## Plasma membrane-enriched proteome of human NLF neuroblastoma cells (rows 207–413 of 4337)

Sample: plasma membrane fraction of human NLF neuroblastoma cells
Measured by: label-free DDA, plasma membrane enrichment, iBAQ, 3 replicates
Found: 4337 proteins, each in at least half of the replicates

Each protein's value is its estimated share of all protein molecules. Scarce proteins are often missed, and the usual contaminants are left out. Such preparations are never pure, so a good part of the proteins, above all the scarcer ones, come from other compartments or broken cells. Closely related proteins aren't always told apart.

Rank	Gene	Share (%)	Detected in
207	CD59	0.11	3/3
208	LMAN1	0.11	3/3
209	TMX1	0.11	3/3
210	BANF1	0.11	3/3
211	TMEM33	0.11	3/3
212	FXYD6	0.1	3/3
213	SURF4	0.1	3/3
214	HNRNPK	0.1	3/3
215	SLC3A2	0.1	3/3
216	EPB41	0.1	3/3
217	ACTBL2	0.1	2/3
218	ERLIN2	0.1	3/3
219	NUCB1	0.1	3/3
220	RPL32	0.1	3/3
221	RPS20	0.1	3/3
222	RPS27	0.099	3/3
223	RER1	0.099	3/3
224	TMED7	0.099	3/3
225	RPS5	0.099	3/3
226	MYO1B	0.099	3/3
227	DBN1	0.098	3/3
228	TM9SF2	0.098	3/3
229	HNRNPC	0.098	3/3
230	ANXA6	0.098	3/3
231	PGRMC2	0.098	3/3
232	ARL6IP5	0.097	3/3
233	CYB5A	0.097	3/3
234	ATP5PO	0.097	3/3
235	ESYT1	0.097	3/3
236	RPL36A	0.096	3/3
237	MT-CO2	0.096	3/3
238	RPS28	0.096	3/3
239	GLIPR2	0.095	3/3
240	HNRNPA1	0.095	3/3
241	ATP6V1G1	0.095	3/3
242	HNRNPA3	0.095	3/3
243	RPL37A	0.094	3/3
244	ALYREF	0.093	3/3
245	LIN7A	0.093	3/3
246	RPS25	0.093	3/3
247	COMT	0.093	3/3
248	GDI2	0.093	3/3
249	M6PR	0.092	3/3
250	DPM1	0.091	3/3
251	MT-ATP6	0.091	3/3
252	SRP9	0.091	3/3
253	EIF5A/EIF5AL1	0.091	3/3
254	NCAM1	0.09	3/3
255	PGAM1	0.09	3/3
256	TXNDC5	0.089	3/3
257	SPTAN1	0.089	3/3
258	NAP1L1	0.089	3/3
259	RPS6	0.089	3/3
260	ATP5MG	0.089	3/3
261	ATP6V1E1	0.088	3/3
262	RPS9	0.087	3/3
263	ATP6V1B2	0.087	3/3
264	TMEM258	0.086	3/3
265	GNA13	0.086	3/3
266	FIS1	0.086	3/3
267	PGK1	0.086	3/3
268	SPTBN1	0.086	3/3
269	TMEM109	0.086	3/3
270	MGST1	0.085	3/3
271	RPL3	0.084	3/3
272	RAN	0.083	3/3
273	CDH2	0.083	3/3
274	SCAMP1	0.083	3/3
275	HNRNPU	0.082	3/3
276	SEC61G	0.081	3/3
277	RCN2	0.081	3/3
278	SEC61A1	0.081	3/3
279	TMEM97	0.08	3/3
280	ERP29	0.08	3/3
281	LMNB1	0.08	3/3
282	NDUFA8	0.08	3/3
283	CKAP4	0.077	3/3
284	RPL21	0.077	3/3
285	CYB5B	0.076	3/3
286	RAP1A	0.076	3/3
287	RPL9	0.076	3/3
288	MCFD2	0.076	3/3
289	TMSB10/TMSB4Y	0.076	3/3
290	ATP5F1D	0.075	3/3
291	LAMTOR4	0.075	3/3
292	ITGAV	0.075	3/3
293	ITGA1	0.074	3/3
294	RANBP1	0.074	3/3
295	SCAMP2	0.074	3/3
296	SRPRB	0.073	3/3
297	SDCBP	0.073	3/3
298	HNRNPL	0.072	3/3
299	TOMM22	0.072	3/3
300	UBE2N	0.072	3/3
301	STT3A	0.071	3/3
302	COX7A2	0.071	3/3
303	GOLIM4	0.071	3/3
304	RPL13A	0.071	3/3
305	ERGIC1	0.071	3/3
306	MAOA	0.07	3/3
307	HNRNPA0	0.07	3/3
308	HMGN2/HMGN3	0.07	3/3
309	ATP6V0A1	0.07	3/3
310	CLTC	0.069	3/3
311	TOMM70	0.069	3/3
312	FARP1	0.069	3/3
313	EBP	0.069	3/3
314	RPS10/RPS10P5	0.069	3/3
315	CYCS	0.069	3/3
316	RPS2	0.068	3/3
317	SET	0.068	3/3
318	YWHAB	0.068	3/3
319	STOML2	0.067	3/3
320	RPS18	0.067	3/3
321	CAPN6	0.067	3/3
322	SLC31A1	0.067	3/3
323	ATP6V1A	0.067	3/3
324	H2AZ2/H2AZ1	0.066	3/3
325	SFXN1	0.066	3/3
326	PPT1	0.066	3/3
327	MOXD1	0.066	3/3
328	ACSL3	0.066	3/3
329	PTMA	0.066	3/3
330	PIP4P2	0.065	3/3
331	GNAI1	0.065	3/3
332	ACTB	0.065	3/3
333	CISD2	0.065	3/3
334	ATP2B1	0.065	3/3
335	COX5A	0.065	3/3
336	SLC7A5	0.065	3/3
337	CRIP2	0.064	3/3
338	IMMT	0.064	3/3
339	CTSC	0.063	3/3
340	EGFR	0.063	3/3
341	RPL26	0.063	3/3
342	AP2B1	0.063	3/3
343	YIF1B	0.062	3/3
344	SPCS3	0.062	3/3
345	SEC11A	0.062	3/3
346	RPS16	0.062	3/3
347	FAF2	0.062	3/3
348	VAMP7	0.061	3/3
349	MYL6	0.061	3/3
350	UQCRC2	0.061	3/3
351	RPS4X	0.061	3/3
352	ST13/ST13P5/ST13P4	0.061	3/3
353	PTBP1	0.061	3/3
354	SLC38A2	0.061	3/3
355	MXRA7	0.061	3/3
356	DPYSL2	0.061	3/3
357	COX4I1	0.06	3/3
358	STX12	0.06	3/3
359	RPSA	0.06	3/3
360	TM9SF4	0.06	3/3
361	PTGES3	0.06	3/3
362	KHDRBS1	0.06	3/3
363	RPL28	0.059	3/3
364	EMD	0.059	3/3
365	OSTC	0.059	3/3
366	RAB35	0.059	3/3
367	RPL26L1	0.058	3/3
368	PRAF2	0.058	3/3
369	MYL6B	0.058	3/3
370	UQCRH/UQCRHL	0.058	3/3
371	GNA11	0.058	3/3
372	APMAP	0.057	3/3
373	MYH10	0.057	3/3
374	TMED4	0.057	3/3
375	CCT2	0.057	3/3
376	TXN	0.057	3/3
377	EEF1D	0.056	3/3
378	MANF	0.056	3/3
379	SPCS2	0.056	3/3
380	VKORC1	0.056	3/3
381	SEPTIN7	0.056	3/3
382	SLC2A1	0.056	3/3
383	SRP14	0.056	3/3
384	DDX5	0.055	3/3
385	ERP44	0.055	3/3
386	DDR2	0.055	3/3
387	GOSR2	0.055	3/3
388	DDX1	0.054	3/3
389	CDC42SE2	0.054	3/3
390	VCP	0.054	3/3
391	COX5B	0.054	3/3
392	TPM3	0.053	3/3
393	HSPD1	0.053	3/3
394	PRKCA	0.053	3/3
395	RPS3	0.053	3/3
396	DLG1	0.053	3/3
397	CNP	0.053	3/3
398	VAPB	0.052	3/3
399	RPL35A	0.052	3/3
400	ISLR	0.052	3/3
401	NCL	0.052	3/3
402	RPS11	0.052	3/3
403	EEF1B2	0.052	3/3
404	SLC25A13	0.052	3/3
405	CCT3	0.051	3/3
406	CCT5	0.051	3/3
407	GALNT2	0.051	3/3
408	NDUFS3	0.051	3/3
409	ACTR3	0.051	3/3
410	CAPZA1	0.051	3/3
411	CTSD	0.05	3/3
412	SLC38A1	0.05	3/3
413	SOD1	0.05	3/3